# Rattus norvegicus Serpinb6b (Serine (or cysteine) peptidase inhibitor, clade B, member 6b) [A0A8I5ZQA7]

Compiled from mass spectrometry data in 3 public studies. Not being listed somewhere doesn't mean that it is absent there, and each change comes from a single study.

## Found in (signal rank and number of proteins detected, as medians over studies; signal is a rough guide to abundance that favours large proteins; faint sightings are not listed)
- intestinal fluid [no. 290 of 480 (1 study)]
- PC12 cells [no. 800 of 3600 (1 study)]
- submandibular gland [no. 2600 of 4700 (1 study)]